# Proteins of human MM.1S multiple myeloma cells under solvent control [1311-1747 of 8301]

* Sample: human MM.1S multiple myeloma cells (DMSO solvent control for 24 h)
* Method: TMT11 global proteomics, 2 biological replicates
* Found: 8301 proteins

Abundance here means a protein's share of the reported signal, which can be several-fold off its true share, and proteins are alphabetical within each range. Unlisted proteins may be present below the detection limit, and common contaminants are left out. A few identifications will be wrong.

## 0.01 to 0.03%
Symbol	Protein name
ABR	Active breakpoint cluster region-related protein
ACAP1	Arf-GAP with coiled-coil, ANK repeat and PH domain-containing protein 1
ACAT2	Acetyl-CoA acetyltransferase, cytosolic
ACBD3	Golgi resident protein GCP60
ACSS1	Acetyl-coenzyme A synthetase 2-like, mitochondrial
ADH5	Alcohol dehydrogenase class-3
AFTPH	Aftiphilin
AK3	GTP:AMP phosphotransferase AK3, mitochondrial
AKAP13	A-kinase anchor protein 13
ALDH6A1	Methylmalonate-semialdehyde/malonate-semialdehyde dehydrogenase [acylating], mitochondrial
ANAPC1	Anaphase-promoting complex subunit 1
ANKRD12	Ankyrin repeat domain-containing protein 12
ANP32E	Acidic leucine-rich nuclear phosphoprotein 32 family member E
ANXA4	Annexin A4
AP1M1	AP-1 complex subunit mu-1
AP2M1	AP-2 complex subunit mu
AP3M1	AP-3 complex subunit mu-1
APMAP	Adipocyte plasma membrane-associated protein
APOBEC3G	DNA dC->dU-editing enzyme APOBEC-3G
APOL2	Apolipoprotein L2
ARFGEF1	Brefeldin A-inhibited guanine nucleotide-exchange protein 1
ARFIP1	Arfaptin-1
ARHGAP17	Rho GTPase-activating protein 17
ARHGAP25	Rho GTPase-activating protein 25
ARHGAP4	Rho GTPase-activating protein 4
ARHGEF7	Rho guanine nucleotide exchange factor 7
ARID2	AT-rich interactive domain-containing protein 2
ARID4B	AT-rich interactive domain-containing protein 4B
ARMC6	Armadillo repeat-containing protein 6
ASAP1	Arf-GAP with SH3 domain, ANK repeat and PH domain-containing protein 1
ASH2L	Set1/Ash2 histone methyltransferase complex subunit ASH2
ATP11B	Phospholipid-transporting ATPase IF
ATP2B4	Plasma membrane calcium-transporting ATPase 4
ATP2C1	Calcium-transporting ATPase type 2C member 1
ATP5PD	ATP synthase peripheral stalk subunit d, mitochondrial
ATP5PO	ATP synthase peripheral stalk subunit OSCP, mitochondrial
ATP6V1E1	V-type proton ATPase subunit E 1
ATXN10	Ataxin-10
BACC1	BPTF-associated chromatin complex component 1
BASP1	Brain acid soluble protein 1
BLVRA	Biliverdin reductase A
BMI1	Polycomb complex protein BMI-1
BOP1	Ribosome biogenesis protein BOP1
BROX	BRO1 domain-containing protein BROX
BTF3	Transcription factor BTF3
BUB1B	Mitotic checkpoint serine/threonine-protein kinase BUB1 beta
BZW2	eIF5-mimic protein 1
C1QBP	Complement component 1 Q subcomponent-binding protein, mitochondrial
C2CD5	C2 domain-containing protein 5
CAB39	Calcium-binding protein 39
CAPNS1	Calpain small subunit 1
CASP2	Caspase-2
CAT	Catalase
CCDC124	Coiled-coil domain-containing protein 124
CCDC86	Coiled-coil domain-containing protein 86
CD74	HLA class II histocompatibility antigen gamma chain
CDK12	Cyclin-dependent kinase 12
CENPE	Centromere-associated protein E
CEP97	Centrosomal protein of 97 kDa
CHAF1B	Chromatin assembly factor 1 subunit B
CHD1	Chromodomain-helicase-DNA-binding protein 1
CHERP	Calcium homeostasis endoplasmic reticulum protein
CHID1	Chitinase domain-containing protein 1
CHORDC1	Cysteine and histidine-rich domain-containing protein 1
CIAPIN1	Anamorsin
CIP2A	Protein CIP2A
CLPTM1L	Lipid scramblase CLPTM1L
CMAS	N-acylneuraminate cytidylyltransferase
CNBP	CCHC-type zinc finger nucleic acid binding protein
COASY	Bifunctional coenzyme A synthase
COG2	Conserved oligomeric Golgi complex subunit 2
COG7	Conserved oligomeric Golgi complex subunit 7
COPS5	COP9 signalosome complex subunit 5
CPNE1	Copine-1
CPSF6	Cleavage and polyadenylation specificity factor subunit 6
CSNK2A1/CSNK2A3	Casein kinase II subunit alpha
CUTA	Protein CutA
CUX1	Homeobox protein cut-like 1
CWC27	Spliceosome-associated protein CWC27 homolog
CYB5R4	Cytochrome b5 reductase 4
DBNL	Drebrin-like protein
DCK	Deoxycytidine kinase
DCPS	m7GpppX diphosphatase
DCTN2	Dynactin subunit 2
DCUN1D1	DCN1-like protein 1
DCXR	L-xylulose reductase
DDX10	Probable ATP-dependent RNA helicase DDX10
DDX39B	Spliceosome RNA helicase DDX39B
DDX41	Probable ATP-dependent RNA helicase DDX41
DDX50	ATP-dependent RNA helicase DDX50
DDX56	Probable ATP-dependent RNA helicase DDX56
DENND3	DENN domain-containing protein 3
DENND4A	C-myc promoter-binding protein
DHX16	Pre-mRNA-splicing factor ATP-dependent RNA helicase DHX16
DNAJC1	DnaJ homolog subfamily C member 1
DOCK11	Dedicator of cytokinesis protein 11
DPP9	Dipeptidyl peptidase 9
DSG2	Desmoglein-2
DTYMK	Thymidylate kinase
DUS3L	tRNA-dihydrouridine(47) synthase [NAD(P)(+)]-like
EBNA1BP2	Probable rRNA-processing protein EBP2
EDF1	Endothelial differentiation-related factor 1
EFHD2	EF-hand domain-containing protein D2
EIF2D	Eukaryotic translation initiation factor 2D
EIF3F	Eukaryotic translation initiation factor 3 subunit F
EIF3K	Eukaryotic translation initiation factor 3 subunit K
ELOA	Elongin-A
EMC1	ER membrane protein complex subunit 1
EML3	Echinoderm microtubule-associated protein-like 3
ENSA	Alpha-endosulfine
EPHX1	Epoxide hydrolase 1
ERBIN	Erbin
ERCC6L	DNA excision repair protein ERCC-6-like
ERLEC1	Endoplasmic reticulum lectin 1
FAM98B	Protein FAM98B
FAR1	Fatty acyl-CoA reductase 1
FARSA	Phenylalanine--tRNA ligase alpha subunit
FECH	Ferrochelatase, mitochondrial
FGD4	FYVE, RhoGEF and PH domain-containing protein 4
FLOT1	Flotillin-1
FNBP4	Formin-binding protein 4
FNTA	Protein farnesyltransferase/geranylgeranyltransferase type-1 subunit alpha
FTO	Alpha-ketoglutarate-dependent dioxygenase FTO
FUBP3	Far upstream element-binding protein 3
FUS	RNA-binding protein FUS
GATD3	Glutamine amidotransferase-like class 1 domain-containing protein 3, mitochondrial
GBE1	1,4-alpha-glucan-branching enzyme
GBP1	Guanylate-binding protein 1
GDI1	Rab GDP dissociation inhibitor alpha
GLMN	Glomulin
GMDS	GDP-mannose 4,6 dehydratase
GNAS	Guanine nucleotide-binding protein G(s) subunit alpha isoforms short
GNB2	Guanine nucleotide-binding protein G(I)/G(S)/G(T) subunit beta-2
GNPDA1	Glucosamine-6-phosphate deaminase 1
GNPDA2	Glucosamine-6-phosphate deaminase 2
GOLGA2	Golgin subfamily A member 2
GOLPH3	Golgi phosphoprotein 3
GOT2	Aspartate aminotransferase, mitochondrial
GPATCH4	G patch domain-containing protein 4
GTF2F2	General transcription factor IIF subunit 2
GTF3C4	General transcription factor 3C polypeptide 4
GTPBP1	GTP-binding protein 1
GYS1	Glycogen [starch] synthase, muscle
HACL1	2-hydroxyacyl-CoA lyase 1
HDGFL2	Hepatoma-derived growth factor-related protein 2
HELZ	Probable helicase with zinc finger domain
HEMGN	Hemogen
HEXA	Beta-hexosaminidase subunit alpha
HGS	Hepatocyte growth factor-regulated tyrosine kinase substrate
HIP1R	Huntingtin-interacting protein 1-related protein
HLA-B	HLA class I histocompatibility antigen, B alpha chain
HMGB3	High mobility group protein B3
HMGCS1	Hydroxymethylglutaryl-CoA synthase, cytoplasmic
HOOK1	Protein Hook homolog 1
HP1BP3	Heterochromatin protein 1-binding protein 3
HPCAL1/HPCA	Hippocalcin-like protein 1
HSPBP1	Hsp70-binding protein 1
IDH3B	Isocitrate dehydrogenase [NAD] subunit beta, mitochondrial
IFIH1	Interferon-induced helicase C domain-containing protein 1
ILVBL	2-hydroxyacyl-CoA lyase 2
IMPDH1	Inosine-5'-monophosphate dehydrogenase 1
INTS13	Integrator complex subunit 13
IPO4	Importin-4
IRAG2	Inositol 1,4,5-triphosphate receptor associated 2
IRF2BPL	Probable E3 ubiquitin-protein ligase IRF2BPL
ITGA4	Integrin alpha-4
ITPA	Inosine triphosphate pyrophosphatase
IWS1	Protein IWS1 homolog
KCNAB2	Voltage-gated potassium channel subunit beta-2
KIF1B	Kinesin-like protein KIF1B
KIF22	Kinesin-like protein KIF22
KIF23	Kinesin-like protein KIF23
KIF2A	Kinesin-like protein KIF2A
KIF2C	Kinesin-like protein KIF2C
KIFBP	KIF-binding protein
KLC1	Kinesin light chain 1
KMT2C	Histone-lysine N-methyltransferase 2C
KNL1	Outer kinetochore KNL1 complex subunit KNL1
KPNA1	Importin subunit alpha-5
LARP4B	La-related protein 4B
LARS2	Leucine--tRNA ligase, mitochondrial
LASP1	LIM and SH3 domain protein 1
LCP2	Lymphocyte cytosolic protein 2
LIMD1	LIM domain-containing protein 1
LMO7	LIM domain only protein 7
LPXN	Leupaxin
LSG1	Large subunit GTPase 1 homolog
LYAR	Cell growth-regulating nucleolar protein
MAD1L1	Mitotic spindle assembly checkpoint protein MAD1
MAGOH	Protein mago nashi homolog
MALT1	Mucosa-associated lymphoid tissue lymphoma translocation protein 1
MAN2B1	Lysosomal alpha-mannosidase
MAP1S	Microtubule-associated protein 1S
MAPK1	Mitogen-activated protein kinase 1
MAPKAPK2	MAP kinase-activated protein kinase 2
MARCKS	Myristoylated alanine-rich C-kinase substrate
MARK2	Serine/threonine-protein kinase MARK2
MCMBP	Mini-chromosome maintenance complex-binding protein
ME1	NADP-dependent malic enzyme
METAP1	Methionine aminopeptidase 1
MORC2	ATPase MORC2
MORC3	MORC family CW-type zinc finger protein 3
MRPL24	Large ribosomal subunit protein uL24m
MRPL37	Large ribosomal subunit protein mL37
MRPL46	Large ribosomal subunit protein mL46
MRPS5	Small ribosomal subunit protein uS5m
MRPS9	Small ribosomal subunit protein uS9m
MRTO4	mRNA turnover protein 4 homolog
MTDH	Protein LYRIC
MTHFD1L	Monofunctional C1-tetrahydrofolate synthase, mitochondrial
MTHFD2	Bifunctional methylenetetrahydrofolate dehydrogenase/cyclohydrolase, mitochondrial
MTIF2	Translation initiation factor IF-2, mitochondrial
MTMR10	Myotubularin-related protein 10
MTPN	Myotrophin
MYDGF	Myeloid-derived growth factor
MYL6	Myosin light polypeptide 6
MYO9B	Unconventional myosin-IXb
NACA	Nascent polypeptide-associated complex subunit alpha
NAE1	NEDD8-activating enzyme E1 regulatory subunit
NDUFA9	NADH dehydrogenase [ubiquinone] 1 alpha subcomplex subunit 9, mitochondrial
NELFB	Negative elongation factor B
NELFCD	Negative elongation factor C/D
NMD3	60S ribosomal export protein NMD3
NOC3L	Nucleolar complex protein 3 homolog
NOL6	Nucleolar protein 6
NOM1	Nucleolar MIF4G domain-containing protein 1
NUCB1	Nucleobindin-1
NUDT21	Cleavage and polyadenylation specificity factor subunit 5
NUDT5	ADP-sugar pyrophosphatase
NUF2	Kinetochore protein Nuf2
NUP62	Nuclear pore glycoprotein p62
NUTF2	Nuclear transport factor 2
NVL	Nuclear valosin-containing protein-like
OAS2	2'-5'-oligoadenylate synthase 2
ORC3	Origin recognition complex subunit 3
OS9	Protein OS-9
OSBPL8	Oxysterol-binding protein-related protein 8
OTUB1	Ubiquitin thioesterase OTUB1
OXR1	Oxidation resistance protein 1
OXSR1	Serine/threonine-protein kinase OSR1
P4HA1	Prolyl 4-hydroxylase subunit alpha-1
PALS2	Protein PALS2
PANK4	4'-phosphopantetheine phosphatase
PAPOLA	Poly(A) polymerase alpha
PAXBP1	PAX3- and PAX7-binding protein 1
PBK	Lymphokine-activated killer T-cell-originated protein kinase
PDAP1	28 kDa heat- and acid-stable phosphoprotein
PDE4DIP	Myomegalin
PDXK	Pyridoxal kinase
PES1	Pescadillo homolog
PFDN2	Prefoldin subunit 2
PFDN6	Prefoldin subunit 6
PFKFB2	6-phosphofructo-2-kinase/fructose-2,6-bisphosphatase 2
PICALM	Phosphatidylinositol-binding clathrin assembly protein
PIK3C2A	Phosphatidylinositol 4-phosphate 3-kinase C2 domain-containing subunit alpha
PIK3C3	Phosphatidylinositol 3-kinase catalytic subunit type 3
PIK3CG	Phosphatidylinositol 4,5-bisphosphate 3-kinase catalytic subunit gamma isoform
PIN1	Peptidyl-prolyl cis-trans isomerase NIMA-interacting 1
PLA2G4A	Cytosolic phospholipase A2
PLCG1	1-phosphatidylinositol 4,5-bisphosphate phosphodiesterase gamma-1
PLEKHA7	Pleckstrin homology domain-containing family A member 7
PLIN3	Perilipin-3
PLXNC1	Plexin-C1
PMM2	Phosphomannomutase 2
PNKP	Bifunctional polynucleotide phosphatase/kinase
PNP	Purine nucleoside phosphorylase
POGZ	Pogo transposable element with ZNF domain
POLR3B	DNA-directed RNA polymerase III subunit RPC2
POP1	Ribonucleases P/MRP protein subunit POP1
POR	NADPH--cytochrome P450 reductase
PPFIA1	Liprin-alpha-1
PPP1R7	Protein phosphatase 1 regulatory subunit 7
PPP3R1	Calcineurin subunit B type 1
PPP5C	Serine/threonine-protein phosphatase 5
PPWD1	Peptidylprolyl isomerase domain and WD repeat-containing protein 1
PRDX4	Peroxiredoxin-4
PRKCA	Protein kinase C alpha type
PRMT5	Protein arginine N-methyltransferase 5
PRRC1	Protein PRRC1
PSMA2	Proteasome subunit alpha type-2
PSMA3	Proteasome subunit alpha type-3
PSMB2	Proteasome subunit beta type-2
PSMB7	Proteasome subunit beta type-7
PSMD4	26S proteasome non-ATPase regulatory subunit 4
PSMD5	26S proteasome non-ATPase regulatory subunit 5
PSME3	Proteasome activator complex subunit 3
PSME4	Proteasome activator complex subunit 4
RAB14	Ras-related protein Rab-14
RAB2A	Ras-related protein Rab-2A
RABGAP1L	Rab GTPase-activating protein 1-like
RABL6	Rab-like protein 6
RAD23B	UV excision repair protein RAD23 homolog B
RAE1	mRNA export factor RAE1
RAI14	Ankycorbin
RAPGEF6	Rap guanine nucleotide exchange factor 6
RASA1	Ras GTPase-activating protein 1
RASA4	Ras GTPase-activating protein 4
RB1CC1	RB1-inducible coiled-coil protein 1
RBM12	RNA-binding protein 12
RBM15	RNA-binding protein 15
RBM39	RNA-binding protein 39
RCC1	Regulator of chromosome condensation
RELA	Transcription factor p65
RIC8A	Chaperone Ric-8A
RIOX2	Ribosomal oxygenase 2
RNGTT	mRNA-capping enzyme
ROCK2	Rho-associated protein kinase 2
RPL13	Large ribosomal subunit protein eL13
RPL13A	Large ribosomal subunit protein uL13
RPL14	Large ribosomal subunit protein eL14
RPL15	Large ribosomal subunit protein eL15
RPL18A	Large ribosomal subunit protein eL20
RPL21	Large ribosomal subunit protein eL21
RPLP2	Large ribosomal subunit protein P2
RPS17	Small ribosomal subunit protein eS17
RPS23	Small ribosomal subunit protein uS12
RPS24	Small ribosomal subunit protein eS24
RUFY3	Protein RUFY3
SAFB2	Scaffold attachment factor B2
SAMD9	Sterile alpha motif domain-containing protein 9
SAMM50	Sorting and assembly machinery component 50 homolog
SBDS	Ribosome maturation protein SBDS
SCYL2	SCY1-like protein 2
SDF4	45 kDa calcium-binding protein
SEC11C	Signal peptidase complex catalytic subunit SEC11C
SFXN1	Sideroflexin-1
SH3BGRL	Adapter SH3BGRL
SH3BP1	SH3 domain-binding protein 1
SHC1	SHC-transforming protein 1
SHCBP1	SHC SH2 domain-binding protein 1
SHMT1	Serine hydroxymethyltransferase, cytosolic
SIN3A	Paired amphipathic helix protein Sin3a
SLC25A3	Solute carrier family 25 member 3
SLFN11	Schlafen family member 11
SMAP2	Stromal membrane-associated protein 2
SMARCD2	SWI/SNF-related matrix-associated actin-dependent regulator of chromatin subfamily D member 2
SMARCE1	SWI/SNF-related matrix-associated actin-dependent regulator of chromatin subfamily E member 1
SMC5	Structural maintenance of chromosomes protein 5
SMC6	Structural maintenance of chromosomes protein 6
SNRNP40	U5 small nuclear ribonucleoprotein 40 kDa protein
SNRPE	Small nuclear ribonucleoprotein E
SNW1	SNW domain-containing protein 1
SNX1	Sorting nexin-1
SNX6	Sorting nexin-6
SPCS2	Signal peptidase complex subunit 2
SPECC1	Cytospin-B
SPECC1L	Cytospin-A
SRP14	Signal recognition particle 14 kDa protein
SRP9	Signal recognition particle 9 kDa protein
SRPRB	Signal recognition particle receptor subunit beta
SRRM1	Serine/arginine repetitive matrix protein 1
SRSF11	Serine/arginine-rich splicing factor 11
SRSF7	Serine/arginine-rich splicing factor 7
SSBP1	Single-stranded DNA-binding protein, mitochondrial
STAU2	Double-stranded RNA-binding protein Staufen homolog 2
STT3B	Dolichyl-diphosphooligosaccharide--protein glycosyltransferase subunit STT3B
STUB1	E3 ubiquitin-protein ligase CHIP
STXBP2	Syntaxin-binding protein 2
SUCLA2	Succinate--CoA ligase [ADP-forming] subunit beta, mitochondrial
SUCLG1	Succinate--CoA ligase [ADP/GDP-forming] subunit alpha, mitochondrial
SULT1A4/SULT1A3	Sulfotransferase 1A4
SUPV3L1	ATP-dependent RNA helicase SUPV3L1, mitochondrial
SYAP1	Synapse-associated protein 1
SYNRG	Synergin gamma
TAF15	TATA-binding protein-associated factor 2N
TAP2	Antigen peptide transporter 2
TARDBP	TAR DNA-binding protein 43
TASOR	Protein TASOR
TATDN1	Deoxyribonuclease TATDN1
TBC1D15	TBC1 domain family member 15
TBCB	Tubulin-folding cofactor B
TBCD	Tubulin-specific chaperone D
TBK1	Serine/threonine-protein kinase TBK1
TBL3	Transducin beta-like protein 3
TERF2IP	Telomeric repeat-binding factor 2-interacting protein 1
TFB2M	Dimethyladenosine transferase 2, mitochondrial
TFIP11	Tuftelin-interacting protein 11
THADA	tRNA (32-2'-O)-methyltransferase regulator THADA
THUMPD1	THUMP domain-containing protein 1
THUMPD3	tRNA (guanine(6)-N(2))-methyltransferase THUMP3
TLE3	Transducin-like enhancer protein 3
TM9SF2	Transmembrane 9 superfamily member 2
TMED10	Transmembrane emp24 domain-containing protein 10
TMEM214	Transmembrane protein 214
TMX3	Protein disulfide-isomerase TMX3
TNFAIP3	Tumor necrosis factor alpha-induced protein 3
TNKS1BP1	182 kDa tankyrase-1-binding protein
TNPO2	Transportin-2
TNRC6B	Trinucleotide repeat-containing gene 6B protein
TOPBP1	DNA topoisomerase 2-binding protein 1
TOR1AIP1	Torsin-1A-interacting protein 1
TP53BP1	TP53-binding protein 1
TRIM47	E3 ubiquitin-protein ligase TRIM47
TRIP12	E3 ubiquitin-protein ligase TRIP12
TRMT1L	tRNA (guanine(27)-N(2))-dimethyltransferase
TSFM	Elongation factor Ts, mitochondrial
TSG101	Tumor susceptibility gene 101 protein
TTC1	Tetratricopeptide repeat protein 1
TTC27	Tetratricopeptide repeat protein 27
TUBA1C	Tubulin alpha-1C chain
TUBGCP2	Gamma-tubulin complex component 2
TXLNG	Gamma-taxilin
TXNDC11	Thioredoxin domain-containing protein 11
UAP1	UDP-N-acetylhexosamine pyrophosphorylase
UBLCP1	Ubiquitin-like domain-containing CTD phosphatase 1
UBR2	E3 ubiquitin-protein ligase UBR2
UGDH	UDP-glucose 6-dehydrogenase
UQCRC1	Cytochrome b-c1 complex subunit 1, mitochondrial
UQCRFS1/UQCRFS1P1	Cytochrome b-c1 complex subunit Rieske, mitochondrial
USP34	Ubiquitin carboxyl-terminal hydrolase 34
USP36	Ubiquitin carboxyl-terminal hydrolase 36
USP4	Ubiquitin carboxyl-terminal hydrolase 4
UTP15	U3 small nucleolar RNA-associated protein 15 homolog
UTP4	U3 small nucleolar RNA-associated protein 4 homolog
UTP6	U3 small nucleolar RNA-associated protein 6 homolog
VAPA	Vesicle-associated membrane protein-associated protein A
VDAC3	Non-selective voltage-gated ion channel VDAC3
VPS13A	Intermembrane lipid transfer protein VPS13A
VPS36	Vacuolar protein-sorting-associated protein 36
VPS39	Vam6/Vps39-like protein
VPS50	Syndetin
VPS53	Vacuolar protein sorting-associated protein 53 homolog
VRK1	Serine/threonine-protein kinase VRK1
VWA8	von Willebrand factor A domain-containing protein 8
WAS	Actin nucleation-promoting factor WAS
WASHC4	WASH complex subunit 4
WASHC5	WASH complex subunit 5
WBP11	WW domain-binding protein 11
WDR33	pre-mRNA 3' end processing protein WDR33
WDR43	WD repeat-containing protein 43
WDR70	WD repeat-containing protein 70
XAB2	Pre-mRNA-splicing factor SYF1
YWHAB	14-3-3 protein beta/alpha
ZFC3H1	Zinc finger C3H1 domain-containing protein
ZFYVE16	Zinc finger FYVE domain-containing protein 16
ZMPSTE24	CAAX prenyl protease 1 homolog
ZMYM3	Zinc finger MYM-type protein 3